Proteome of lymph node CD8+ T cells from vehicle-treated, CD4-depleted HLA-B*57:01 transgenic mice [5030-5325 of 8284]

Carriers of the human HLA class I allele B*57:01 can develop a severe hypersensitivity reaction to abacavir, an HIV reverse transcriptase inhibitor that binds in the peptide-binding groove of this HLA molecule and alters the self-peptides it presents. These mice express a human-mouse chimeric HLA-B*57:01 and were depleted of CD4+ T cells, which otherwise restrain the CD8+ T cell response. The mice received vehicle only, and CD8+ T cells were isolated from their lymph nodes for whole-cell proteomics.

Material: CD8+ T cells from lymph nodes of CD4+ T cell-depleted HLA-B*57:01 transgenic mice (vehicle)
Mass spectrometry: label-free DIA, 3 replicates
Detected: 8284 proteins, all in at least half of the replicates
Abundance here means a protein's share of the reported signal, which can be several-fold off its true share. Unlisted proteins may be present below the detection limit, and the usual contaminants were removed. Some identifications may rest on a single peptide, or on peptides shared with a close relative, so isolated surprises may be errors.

Aprataxin (Aptx) [Q7TQC5] — 6.7 ppm
Y-box-binding protein 3 (Ybx3) [Q9JKB3] — 6.7 ppm
WD repeat domain-containing protein 83 (Wdr83) [Q9DAJ4] — 6.7 ppm
Sodium/hydrogen exchanger 9 (Slc9a9) [Q8BZ00] — 6.7 ppm
Ribose-phosphate pyrophosphokinase 2 (Prps2) [Q9CS42] — 6.7 ppm
26S proteasome non-ATPase regulatory subunit 10 (Psmd10) [Q9Z2X2] — 6.7 ppm
Phosphatidylinositol-3,5-bisphosphate 3-phosphatase MTMR4 (Mtmr4) [Q91XS1] — 6.7 ppm
Transmembrane protein 41B (Tmem41b) [Q8K1A5] — 6.7 ppm
Myocardin-related transcription factor A (Mrtfa) [Q8K4J6] — 6.7 ppm
Mitochondrial import inner membrane translocase subunit Tim8 A (Timm8a1) [Q9WVA2] — 6.7 ppm
Large ribosomal subunit protein mL42 (Mrpl42) [Q9CPV3] — 6.7 ppm
A-kinase anchor protein 1, mitochondrial (Akap1) [O08715] — 6.7 ppm
HAUS augmin-like complex subunit 8 (Haus8) [Q99L00] — 6.6 ppm
PR domain zinc finger protein 10 (Prdm10) [Q3UTQ7] — 6.6 ppm
PC-esterase domain-containing protein 1B (Pced1b) [Q8BGX1] — 6.6 ppm
Kinesin-like protein KIF14 (Kif14) [L0N7N1] — 6.6 ppm
E3 ubiquitin-protein ligase UBR1 (Ubr1) [O70481] — 6.6 ppm
Ergosterol biosynthetic protein 28 homolog (Erg28) [Q9ERY9] — 6.6 ppm
Ras-related protein Rab-9A (Rab9a) [Q9R0M6] — 6.6 ppm
Mitochondrial assembly of ribosomal large subunit protein 1 (Malsu1) [Q9CWV0] — 6.6 ppm
tRNA-dihydrouridine(16/17) synthase [NAD(P)(+)]-like (Dus1l) [Q8C2P3] — 6.6 ppm
ADP-ribosylation factor-binding protein GGA2 (Gga2) [Q6P5E6] — 6.6 ppm
Large neutral amino acids transporter small subunit 1 (Slc7a5) [Q9Z127] — 6.6 ppm
Endoribonuclease Dicer (Dicer1) [Q8R418] — 6.6 ppm
Protein UXT (Uxt) [Q9WTZ0] — 6.6 ppm
Interferon-activable protein 211 (Ifi211) [P0DOV1] — 6.6 ppm
Zinc finger MIZ domain-containing protein 2 (Zmiz2) [Q8CIE2] — 6.6 ppm
Perforin-1 (Prf1) [P10820] — 6.6 ppm
Coiled-coil domain-containing protein 92 (Ccdc92) [Q8VDN4] — 6.6 ppm
Presenilin-associated rhomboid-like protein, mitochondrial (Parl) [Q5XJY4] — 6.6 ppm
Lactotransferrin (Ltf) [P08071] — 6.6 ppm
HBS1-like protein (Hbs1l) [Q69ZS7] — 6.6 ppm
Nucleosome assembly protein 1-like 1 (Nap1l1) [P28656] — 6.6 ppm
Serine/threonine-protein kinase PAK 1 (Pak1) [O88643] — 6.6 ppm
MAX gene-associated protein (Mga) [A2AWL7] — 6.6 ppm
BAG family molecular chaperone regulator 2 (Bag2) [Q91YN9] — 6.6 ppm
Napsin-A (Napsa) [O09043] — 6.6 ppm
Double-stranded RNA-binding protein Staufen homolog 1 (Stau1) [Q9Z108] — 6.6 ppm
Proteasomal ubiquitin receptor ADRM1 (Adrm1) [Q9JKV1] — 6.6 ppm
Equilibrative nucleoside transporter 3 (Slc29a3) [Q99P65] — 6.6 ppm
Microsomal glutathione S-transferase 1 (Mgst1) [Q91VS7] — 6.5 ppm
Ubiquilin-4 (Ubqln4) [Q99NB8] — 6.5 ppm
CLK4-associating serine/arginine rich protein (Clasrp) [Q8CFC7] — 6.5 ppm
Deoxyribose-phosphate aldolase (Dera) [Q91YP3] — 6.5 ppm
Centromere protein U (Cenpu) [Q8C4M7] — 6.5 ppm
Zinc finger MIZ domain-containing protein 1 (Zmiz1) [Q6P1E1] — 6.5 ppm
DCN1-like protein 2 (Dcun1d2) [Q8BZJ7] — 6.5 ppm
C-C motif chemokine 5 (Ccl5) [P30882] — 6.5 ppm
Protein-tyrosine sulfotransferase 2 (Tpst2) [O88856] — 6.5 ppm
AP-5 complex subunit beta-1 (Ap5b1) [Q3TAP4] — 6.5 ppm
Peroxisome biogenesis factor 10 (Pex10) [B1AUE5] — 6.5 ppm
E3 ubiquitin-protein ligase UBR3 (Ubr3) [Q5U430] — 6.5 ppm
Glutamyl-tRNA(Gln) amidotransferase subunit A, mitochondrial (Qrsl1) [Q9CZN8] — 6.5 ppm
Eukaryotic translation initiation factor 4E-binding protein 2 (Eif4ebp2) [P70445] — 6.5 ppm
Kelch-like protein 25 (Klhl25) [Q8R2P1] — 6.5 ppm
KICSTOR complex protein SZT2 (Szt2) [A2A9C3] — 6.5 ppm
Cyclic AMP-dependent transcription factor ATF-1 (Atf1) [P81269] — 6.5 ppm
Caveolae-associated protein 1 (Cavin1) [O54724] — 6.5 ppm
Sorting nexin-4 (Snx4) [Q91YJ2] — 6.5 ppm
Lysophosphatidylcholine acyltransferase 1 (Lpcat1) [Q3TFD2] — 6.5 ppm
Cell division cycle-associated 7-like protein (Cdca7l) [Q922M5] — 6.5 ppm
Methionine synthase reductase (Mtrr) [Q8C1A3] — 6.5 ppm
Peroxisomal membrane protein PMP34 (Slc25a17) [O70579] — 6.5 ppm
B-lymphocyte antigen CD20 (Ms4a1) [P19437] — 6.5 ppm
Eukaryotic translation initiation factor 1A (Eif1a) [Q60872] — 6.5 ppm
Cytochrome P450 2S1 (Cyp2s1) [Q9DBX6] — 6.5 ppm
Neutrophil cytosol factor 4 (Ncf4) [P97369] — 6.5 ppm
Nonsense-mediated mRNA decay factor SMG5 (Smg5) [Q6ZPY2] — 6.5 ppm
Cilia- and flagella-associated protein 36 (Cfap36) [Q8C6E0] — 6.5 ppm
Interleukin-1 receptor-associated kinase-like 2 (Irak2) [Q8CFA1] — 6.5 ppm
Complement C4-B (C4b) [P01029] — 6.5 ppm
NAD(P)H oxidoreductase RTN4IP1, mitochondrial (Rtn4ip1) [Q924D0] — 6.5 ppm
Cell cycle checkpoint control protein RAD9A (Rad9a) [Q9Z0F6] — 6.5 ppm
Centrosomal protein of 44 kDa (Cep44) [Q5HZK1] — 6.5 ppm
Beta-1,3-galactosyltransferase 4 (B3galt4) [Q9Z0F0] — 6.5 ppm
tRNA endonuclease ANKZF1 (Ankzf1) [Q80UU1] — 6.5 ppm
Ganglioside-induced differentiation-associated protein 2 (Gdap2) [Q9DBL2] — 6.5 ppm
ADP-ribosylation factor-like protein 2-binding protein (Arl2bp) [Q9D385] — 6.5 ppm
Mismatch repair endonuclease PMS2 (Pms2) [P54279] — 6.5 ppm
SWI/SNF-related matrix-associated actin-dependent regulator of chromatin subfamily A containing DEAD/H box 1 (Smarcad1) [Q04692] — 6.5 ppm
Ubiquitin-associated and SH3 domain-containing protein B (Ubash3b) [Q8BGG7] — 6.4 ppm
Biogenesis of lysosome-related organelles complex 1 subunit 4 (Bloc1s4) [Q8VED2] — 6.4 ppm
DNA-binding protein RFXANK (Rfxank) [Q9Z205] — 6.4 ppm
Phosphoprotein associated with glycosphingolipid-enriched microdomains 1 (Pag1) [Q3U1F9] — 6.4 ppm
Microtubule nucleation factor SSNA1 (Ssna1) [Q9JJ94] — 6.4 ppm
Bcl-2-like protein 1 (Bcl2l1) [Q64373] — 6.4 ppm
Required for excision 1-B domain-containing protein (Rex1bd) [Q9CYZ6] — 6.4 ppm
FERRY endosomal RAB5 effector complex subunit 3 (Ferry3) [Q91YN0] — 6.4 ppm
Tumor necrosis factor receptor superfamily member 18 (Tnfrsf18) [O35714] — 6.4 ppm
Centrosomal protein of 55 kDa (Cep55) [Q8BT07] — 6.4 ppm
GTP-binding protein RAD (Rrad) [O88667] — 6.4 ppm
Choline-phosphate cytidylyltransferase A (Pcyt1a) [P49586] — 6.4 ppm
Calcitonin gene-related peptide type 1 receptor (Calcrl) [Q9R1W5] — 6.4 ppm
Striatin-3 (Strn3) [Q9ERG2] — 6.4 ppm
NK-tumor recognition protein (Nktr) [P30415] — 6.4 ppm
Akirin-2 (Akirin2) [B1AXD8] — 6.4 ppm
Deoxyhypusine hydroxylase (Dohh) [Q99LN9] — 6.4 ppm
Complement receptor type 2 (Cr2) [P19070] — 6.4 ppm
Synaptopodin (Synpo) [Q8CC35] — 6.4 ppm
Eukaryotic translation initiation factor 4E transporter (Eif4enif1) [Q9EST3] — 6.4 ppm
Krueppel-like factor 3 (Klf3) [Q60980] — 6.4 ppm
Eukaryotic translation initiation factor 2 subunit 3, Y-linked (Eif2s3y) [Q9Z0N2] — 6.4 ppm
tRNA dimethylallyltransferase (Trit1) [Q80UN9] — 6.4 ppm
Phosphomevalonate kinase (Pmvk) [Q9D1G2] — 6.4 ppm
RNA-binding protein 38 (Rbm38) [Q62176] — 6.4 ppm
STAM-binding protein (Stambp) [Q9CQ26] — 6.4 ppm
SNF-related serine/threonine-protein kinase (Snrk) [Q8VDU5] — 6.4 ppm
Transmembrane protein 131 (Tmem131) [O70472] — 6.4 ppm
Charged multivesicular body protein 2b (Chmp2b) [Q8BJF9] — 6.4 ppm
Tripartite motif-containing protein 59 (Trim59) [Q922Y2] — 6.4 ppm
Deoxyribonuclease-2-alpha (Dnase2) [P56542] — 6.4 ppm
Coiled-coil domain-containing protein 117 (Ccdc117) [Q6PB51] — 6.4 ppm
P2X purinoceptor 4 (P2rx4) [Q9JJX6] — 6.3 ppm
AN1-type zinc finger protein 2B (Zfand2b) [Q91X58] — 6.3 ppm
E2F-associated phosphoprotein (Eapp) [Q5BU09] — 6.3 ppm
Inositol polyphosphate-4-phosphatase type I A (Inpp4a) [Q9EPW0] — 6.3 ppm
Nucleoside diphosphate-linked moiety X motif 6 (Nudt6) [Q8CH40] — 6.3 ppm
Zinc transporter 6 (Slc30a6) [Q8BJM5] — 6.3 ppm
F-box only protein 4 (Fbxo4) [Q8CHQ0] — 6.3 ppm
Protein C10 (Grcc10) [O35127] — 6.3 ppm
2-amino-3-ketobutyrate coenzyme A ligase, mitochondrial (Gcat) [O88986] — 6.3 ppm
Protein YIPF3 (Yipf3) [Q3UDR8] — 6.3 ppm
Ribonuclease P protein subunit p25-like protein (Rpp25l) [Q99JH1] — 6.3 ppm
tRNA-splicing endonuclease subunit Sen54 (Tsen54) [Q8C2A2] — 6.3 ppm
Lymphokine-activated killer T-cell-originated protein kinase (Pbk) [Q9JJ78] — 6.3 ppm
Adipose-secreted signaling protein (Adissp) [Q9D1K7] — 6.3 ppm
Centrosomal AT-AC splicing factor (Cenatac) [Q4VA36] — 6.3 ppm
Muskelin (Mkln1) [O89050] — 6.3 ppm
Interleukin-6 receptor subunit beta (Il6st) [Q00560] — 6.3 ppm
Sodium/hydrogen exchanger 7 (Slc9a7) [Q8BLV3] — 6.3 ppm
Zinc finger protein 106 (Znf106) [O88466] — 6.3 ppm
H(+)/Cl(-) exchange transporter 3 (Clcn3) [P51791] — 6.3 ppm
Gamma-tubulin complex component 5 (Tubgcp5) [Q8BKN5] — 6.3 ppm
Probable ATP-dependent RNA helicase DDX49 (Ddx49) [Q4FZF3] — 6.3 ppm
Dual specificity protein kinase CLK1 (Clk1) [P22518] — 6.3 ppm
Transmembrane protein 161A (Tmem161a) [Q8VCA6] — 6.3 ppm
Secernin-3 (Scrn3) [Q3TMH2] — 6.3 ppm
Phosphatidylinositide phosphatase SAC2 (Inpp5f) [Q8CDA1] — 6.2 ppm
Bifunctional peptidase and (3S)-lysyl hydroxylase Jmjd7 (Jmjd7) [P0C872] — 6.2 ppm
Disks large homolog 1 (Dlg1) [Q811D0] — 6.2 ppm
Histone-lysine N-methyltransferase 2C (Kmt2c) [Q8BRH4] — 6.2 ppm
Alpha-globin transcription factor CP2 (Tfcp2) [Q9ERA0] — 6.2 ppm
DNA polymerase subunit gamma-1 (Polg) [P54099] — 6.2 ppm
ATP-dependent RNA helicase DHX58 (Dhx58) [Q99J87] — 6.2 ppm
Nuclear receptor coactivator 1 (Ncoa1) [P70365] — 6.2 ppm
Zinc finger protein 32 (Znf32) [Q80V23] — 6.2 ppm
Ankyrin repeat domain-containing protein 11 (Ankrd11) [E9Q4F7] — 6.2 ppm
Disheveled-associated activator of morphogenesis 1 (Daam1) [Q8BPM0] — 6.2 ppm
Mitochondrial fission regulator 2 (Mtfr2) [Q8VED8] — 6.2 ppm, detected in 2 of 3
Anoctamin-10 (Ano10) [Q8BH79] — 6.2 ppm
Collagen alpha-1(I) chain (Col1a1) [P11087] — 6.2 ppm
Transcription elongation factor, mitochondrial (Tefm) [Q5SSK3] — 6.2 ppm
Hexokinase-2 (Hk2) [O08528] — 6.2 ppm
Trans-acting T-cell-specific transcription factor GATA-3 (Gata3) [P23772] — 6.2 ppm
NF-kappa-B inhibitor alpha (Nfkbia) [Q9Z1E3] — 6.2 ppm
Succinate dehydrogenase assembly factor 1, mitochondrial (Sdhaf1) [Q3U276] — 6.2 ppm
Interleukin-21 receptor (Il21r) [Q9JHX3] — 6.2 ppm
Zinc finger protein 26 (Zfp26) [P10076] — 6.2 ppm
Quinone oxidoreductase (Cryz) [P47199] — 6.2 ppm
Cyclic GMP-AMP synthase (Cgas) [Q8C6L5] — 6.2 ppm
Oxidation resistance protein 1 (Oxr1) [Q4KMM3] — 6.2 ppm
Histone acetyltransferase KAT5 (Kat5) [Q8CHK4] — 6.2 ppm
HAUS augmin-like complex subunit 1 (Haus1) [Q8BHX1] — 6.2 ppm
Codanin-1 (Cdan1) [Q8CC12] — 6.2 ppm
Protection of telomeres protein 1 (Pot1) [Q91WC1] — 6.2 ppm
Phosphatidylinositol 3,4,5-trisphosphate 3-phosphatase and dual-specificity protein phosphatase PTEN (Pten) [O08586] — 6.2 ppm
Biogenesis of lysosome-related organelles complex 1 subunit 3 (Bloc1s3) [Q5U5M8] — 6.2 ppm
Interleukin-17 receptor A (Il17ra) [Q60943] — 6.2 ppm
Zinc finger protein 787 (Znf787) [Q8BIF9] — 6.2 ppm
Alpha-1-antitrypsin 1-4 (Serpina1d) [Q00897] — 6.1 ppm
Interferon-related developmental regulator 2 (Ifrd2) [Q9D8U0] — 6.1 ppm
Histone-lysine N-methyltransferase SMYD3 (Smyd3) [Q9CWR2] — 6.1 ppm
Phosphatidylglycerophosphatase and protein-tyrosine phosphatase 1 (Ptpmt1) [Q66GT5] — 6.1 ppm
Phosphatidylinositol N-acetylglucosaminyltransferase subunit Q (Pigq) [Q9QYT7] — 6.1 ppm
Uncharacterized protein KIAA1143 homolog (Q8K039) — 6.1 ppm
1-acyl-sn-glycerol-3-phosphate acyltransferase beta (Agpat2) [Q8K3K7] — 6.1 ppm
Dual specificity mitogen-activated protein kinase kinase 7 (Map2k7) [Q8CE90] — 6.1 ppm
Sprouty-related, EVH1 domain-containing protein 2 (Spred2) [Q924S7] — 6.1 ppm
Activating signal cointegrator 1 complex subunit 2 (Ascc2) [Q91WR3] — 6.1 ppm
8-oxo-dGDP phosphatase NUDT18 (Nudt18) [Q3U2V3] — 6.1 ppm
E3 SUMO-protein ligase EGR2 (Egr2) [P08152] — 6.1 ppm
Marginal zone B- and B1-cell-specific protein (Mzb1) [Q9D8I1] — 6.1 ppm
Dicarboxylate carrier UCP2 (Ucp2) [P70406] — 6.1 ppm
Serine/threonine-protein kinase mTOR (Mtor) [Q9JLN9] — 6.1 ppm
Neurogenic locus notch homolog protein 2 (Notch2) [O35516] — 6.1 ppm
Synaptotagmin-like protein 3 (Sytl3) [Q99N48] — 6.1 ppm
Mediator of RNA polymerase II transcription subunit 7 (Med7) [Q9CZB6] — 6.1 ppm
Lysine-specific demethylase 2B (Kdm2b) [Q6P1G2] — 6.1 ppm
SAGA-associated factor 29 (Sgf29) [Q9DA08] — 6.1 ppm
Probable RNA/DNA demethylase ALKBH6 (Alkbh6) [Q8K2U2] — 6.1 ppm
Zinc finger and BTB domain-containing protein 9 (Zbtb9) [Q8CDC7] — 6.1 ppm
Large ribosomal subunit protein uL18m (Mrpl18) [Q9CQL5] — 6.1 ppm
Serine/threonine-protein kinase RIO2 (Riok2) [Q9CQS5] — 6.1 ppm
Src kinase-associated phosphoprotein 2 (Skap2) [Q3UND0] — 6.1 ppm
DENN domain-containing protein 1B (Dennd1b) [Q3U1T9] — 6 ppm
Mitochondrial thiamine pyrophosphate carrier (Slc25a19) [Q9DAM5] — 6 ppm
Fatty acid-binding protein, adipocyte (Fabp4) [P04117] — 6 ppm
BTB/POZ domain-containing protein KCTD1 (Kctd1) [Q5M956] — 6 ppm
Transcription termination factor 2, mitochondrial (Mterf2) [Q8BKY8] — 6 ppm
Solute carrier family 25 member 45 (Slc25a45) [Q8CFJ7] — 6 ppm
Tyrosine-protein phosphatase non-receptor type 23 (Ptpn23) [Q6PB44] — 6 ppm
Cytosolic iron-sulfur assembly component 3 (Ciao3) [Q7TMW6] — 6 ppm
Antigen-presenting glycoprotein CD1d1 (Cd1d1) [P11609] — 6 ppm
Liprin-beta-1 (Ppfibp1) [Q8C8U0] — 6 ppm
COX assembly mitochondrial protein 2 homolog (Cmc2) [Q8K199] — 6 ppm
E3 ubiquitin-protein ligase RNF169 (Rnf169) [E9Q7F2] — 6 ppm
Tumor necrosis factor ligand superfamily member 14 (Tnfsf14) [Q9QYH9] — 6 ppm
Protein fem-1 homolog C (Fem1c) [Q8CEF1] — 6 ppm
Adrenocortical dysplasia protein (Acd) [Q5EE38] — 6 ppm
GH3 domain-containing protein (Ghdc) [Q99J23] — 6 ppm
Epidermal growth factor receptor kinase substrate 8-like protein 1 (Eps8l1) [Q8R5F8] — 6 ppm
Transcription regulator protein BACH1 (Bach1) [P97302] — 6 ppm
ADP-sugar pyrophosphatase (Nudt5) [Q9JKX6] — 6 ppm
Zinc finger protein GLIS1 (Glis1) [Q8K1M4] — 6 ppm
C-Jun-amino-terminal kinase-interacting protein 3 (Mapk8ip3) [Q9ESN9] — 6 ppm
Histone-arginine methyltransferase METTL23 (Mettl23) [A2AA28] — 6 ppm
Chromosome transmission fidelity protein 18 homolog (Chtf18) [Q8BIW9] — 6 ppm
Diphthine methyl ester synthase (Dph5) [Q9CWQ0] — 6 ppm
Endoplasmic reticulum lectin 1 (Erlec1) [Q8VEH8] — 6 ppm
Lysine-specific demethylase 4A (Kdm4a) [Q8BW72] — 6 ppm
Protein FAN (Nsmaf) [O35242] — 6 ppm
Phosphatidylinositol 4-phosphate 3-kinase C2 domain-containing subunit alpha (Pik3c2a) [Q61194] — 6 ppm
Polypeptide N-acetylgalactosaminyltransferase 10 (Galnt10) [Q6P9S7] — 6 ppm
Protein zer-1 homolog (Zer1) [Q80ZJ6] — 6 ppm
PAX-interacting protein 1 (Paxip1) [Q6NZQ4] — 6 ppm
TELO2-interacting protein 2 (Tti2) [Q8BGV4] — 6 ppm
Interferon-activable protein 204 (Ifi204) [P0DOV2] — 6 ppm
Peroxisomal ATPase PEX6 (Pex6) [Q99LC9] — 6 ppm
Prenylcysteine oxidase 1-like (Pcyox1l) [Q8C7K6] — 6 ppm
DNA excision repair protein ERCC-6-like (Ercc6l) [Q8BHK9] — 6 ppm
Mitochondrial dynamics protein MID51 (Mief1) [Q8BGV8] — 6 ppm
Arfaptin-2 (Arfip2) [Q8K221] — 6 ppm
Tyrosine-protein kinase TXK (Txk) [P42682] — 6 ppm
Protein JTB (Jtb) [O88824] — 6 ppm
Tyrosine-protein phosphatase non-receptor type 9 (Ptpn9) [O35239] — 6 ppm
Solute carrier family 2, facilitated glucose transporter member 3 (Slc2a3) [P32037] — 6 ppm
RNA 5'-monophosphate methyltransferase (Bcdin3d) [Q91YP1] — 6 ppm
Phospholipid-transporting ATPase IA (Atp8a1) [P70704] — 6 ppm
F-BAR domain only protein 2 (Fcho2) [Q3UQN2] — 6 ppm
Ketosamine-3-kinase (Fn3krp) [Q8K274] — 6 ppm
Interferon-induced transmembrane protein 3 (Ifitm3) [Q9CQW9] — 5.9 ppm
Zinc finger CCHC domain-containing protein 7 (Zcchc7) [B1AX39] — 5.9 ppm
Transcription factor E2-alpha (Tcf3) [P15806] — 5.9 ppm
Condensin-2 complex subunit G2 (Ncapg2) [Q6DFV1] — 5.9 ppm
Ataxin-2 (Atxn2) [O70305] — 5.9 ppm
Protein phosphatase Mn(2+)-dependent 1K (Ppm1k) [Q8BXN7] — 5.9 ppm
Centromere protein T (Cenpt) [Q3TJM4] — 5.9 ppm
Importin subunit alpha-4 (Kpna3) [O35344] — 5.9 ppm
Proton-coupled zinc antiporter SLC30A5 (Slc30a5) [Q8R4H9] — 5.9 ppm
T-box transcription factor TBX21 (Tbx21) [Q9JKD8] — 5.9 ppm
Megakaryocyte-associated tyrosine-protein kinase (Matk) [P41242] — 5.9 ppm
Glycylpeptide N-tetradecanoyltransferase 2 (Nmt2) [O70311] — 5.9 ppm
Solute carrier family 25 member 16 (Slc25a16) [Q8C0K5] — 5.9 ppm
E3 ubiquitin-protein ligase RMND5A (Rmnd5a) [Q80YQ8] — 5.9 ppm
Eukaryotic translation initiation factor 4E type 3 (Eif4e3) [Q9DBB5] — 5.9 ppm
NADH-ubiquinone oxidoreductase chain 5 (Mtnd5) [P03921] — 5.9 ppm
Calmodulin-regulated spectrin-associated protein 1 (Camsap1) [A2AHC3] — 5.9 ppm
Chromobox protein homolog 6 (Cbx6) [Q9DBY5] — 5.9 ppm
Long-chain fatty acid transport protein 1 (Slc27a1) [Q60714] — 5.9 ppm
Checkpoint protein HUS1 (Hus1) [Q8BQY8] — 5.9 ppm
H-2 class II histocompatibility antigen, E-B beta chain (H2-Eb1) [P04230] — 5.9 ppm
E3 ubiquitin-protein ligase RING2 (Rnf2) [Q9CQJ4] — 5.9 ppm
Protein mono-ADP-ribosyltransferase PARP12 (Parp12) [Q8BZ20] — 5.9 ppm
Versican core protein (Vcan) [Q62059] — 5.9 ppm
Dual adapter for phosphotyrosine and 3-phosphotyrosine and 3-phosphoinositide (Dapp1) [Q9QXT1] — 5.9 ppm
Cytochrome b5 reductase 4 (Cyb5r4) [Q3TDX8] — 5.9 ppm
Kinase suppressor of Ras 1 (Ksr1) [Q61097] — 5.9 ppm
Autophagy-related protein 13 (Atg13) [Q91YI1] — 5.9 ppm
Fibrinogen alpha chain (Fga) [E9PV24] — 5.9 ppm
Histone deacetylase 8 (Hdac8) [Q8VH37] — 5.9 ppm
Glucose-6-phosphatase 3 (G6pc3) [Q6NSQ9] — 5.9 ppm
RCC1-like G exchanging factor-like protein (Rcc1l) [Q9CYF5] — 5.8 ppm
NAD-dependent protein deacetylase sirtuin-1 (Sirt1) [Q923E4] — 5.8 ppm
Nuclear distribution protein nudE homolog 1 (Nde1) [Q9CZA6] — 5.8 ppm
Renin receptor (Atp6ap2) [Q9CYN9] — 5.8 ppm
Focadhesin (Focad) [A2AKG8] — 5.8 ppm
E3 SUMO-protein ligase PIAS4 (Pias4) [Q9JM05] — 5.8 ppm
Transcription termination factor 3, mitochondrial (Mterf3) [Q8R3J4] — 5.8 ppm
COMM domain-containing protein 9 (Commd9) [Q8K2Q0] — 5.8 ppm
Hyccin (Hycc1) [Q6P9N1] — 5.8 ppm
Selenoprotein W (Selenow) [P63300] — 5.8 ppm
Protein deacetylase HDAC6 (Hdac6) [Q9Z2V5] — 5.8 ppm
Casein kinase I isoform delta (Csnk1d) [Q9DC28] — 5.8 ppm
Ubiquitin/ISG15-conjugating enzyme E2 L6 (Ube2l6) [Q9QZU9] — 5.8 ppm
L-xylulose reductase (Dcxr) [Q91X52] — 5.8 ppm
tRNA (32-2'-O)-methyltransferase regulator THADA (Thada) [A8C756] — 5.8 ppm
Peroxisomal membrane protein PEX16 (Pex16) [Q91XC9] — 5.8 ppm
CKLF-like MARVEL transmembrane domain-containing protein 7 (Cmtm7) [Q9ESD6] — 5.8 ppm
Syndetin (Vps50) [Q8CI71] — 5.8 ppm
E3 ubiquitin-protein ligase RNF167 (Rnf167) [Q91XF4] — 5.8 ppm
Lymphocyte antigen 6A-2/6E-1 (Ly6a) [P05533] — 5.8 ppm
Poly(A) polymerase gamma (Papolg) [Q6PCL9] — 5.8 ppm
Retinol-binding protein 4 (Rbp4) [Q00724] — 5.8 ppm
Exonuclease 3'-5' domain-containing protein 2 (Exd2) [Q8VEG4] — 5.8 ppm
Alcohol dehydrogenase 1 (Adh1) [P00329] — 5.8 ppm
Genetic suppressor element 1 (Gse1) [Q3U3C9] — 5.8 ppm